# Slc25a17 Solute carrier family 25 member 17, Rattus norvegicus

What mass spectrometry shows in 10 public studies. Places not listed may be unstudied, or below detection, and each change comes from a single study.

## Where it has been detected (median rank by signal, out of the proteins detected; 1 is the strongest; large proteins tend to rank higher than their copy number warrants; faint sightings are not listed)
* neurointermediate lobe of pituitary  rank 290 of 7000 (1 study)
* bone marrow mesenchymal stromal cells  rank 1100 of 7300 (1 study)
* R28 cells  rank 1200 of 4200 (1 study)
* cultured neuronal cells  rank 2200 of 6300 (1 study)
* hippocampus  rank 2900 of 6900 (2 studies, 800 to 5000)
* spermatids  rank 2500 of 4200 (1 study)
* spermatocytes  rank 2600 of 4300 (1 study)
* INS-1E cells  rank 5100 of 10000 (1 study)
* heart primordium  rank 4600 of 7200 (1 study)

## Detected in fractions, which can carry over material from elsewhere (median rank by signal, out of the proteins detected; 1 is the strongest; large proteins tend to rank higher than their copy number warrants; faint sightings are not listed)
* INS-1E cells, membranes  rank 2600 of 9300 (1 study)

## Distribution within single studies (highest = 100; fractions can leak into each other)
* fractions of INS-1E cells: membranes 100, whole 37, nucleus 25

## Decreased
* membrane-enriched fraction of rat L6 myoblast cell line differentiated into myotubes | 3 days of differentiation vs undifferentiated myoblasts | 1.8× (n=3)
* membrane-enriched fraction of rat L6 myoblast cell line differentiated into myotubes | 7-day myotubes vs undifferentiated myoblasts | 1.7× (n=3)

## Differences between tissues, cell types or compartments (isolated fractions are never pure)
* Rattus norvegicus INS-1E cells | membrane fraction vs total lysate | 2.3× higher (n=3)